Title: coaE (Dephospho-CoA kinase), Pseudomonas aeruginosa

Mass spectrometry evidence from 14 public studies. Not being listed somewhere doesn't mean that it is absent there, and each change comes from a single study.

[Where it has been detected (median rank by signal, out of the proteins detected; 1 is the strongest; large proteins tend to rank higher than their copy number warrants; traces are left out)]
- cultured cells (Pseudomonas aeruginosa with Pseudomonas phage phiKZ) — rank 1300 of 3300 (1 study)
- cultured cells — rank 1400 of 2800 (13 studies, middle half 1000 to 1500)
- intracellular in epithelial cells (Pseudomonas aeruginosa with Homo sapiens) — rank 2000 of 4200 (1 study)

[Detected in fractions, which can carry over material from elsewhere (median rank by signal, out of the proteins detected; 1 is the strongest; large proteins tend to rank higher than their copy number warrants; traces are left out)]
- cultured cells, extracellular vesicles — rank 430 of 1800 (1 study)

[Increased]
- nutrient-replete growth vs 48 h nitrogen starvation — Pseudomonas aeruginosa UCBPP-PA14 cells in MOPS minimal medium — 1.6× (n=4)

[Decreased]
- carbenicillin (4 h) vs untreated 4 h control — Pseudomonas aeruginosa clinical isolate LESB58 grown in cation-adjusted Mueller-Hinton broth — 1.5× (n=4)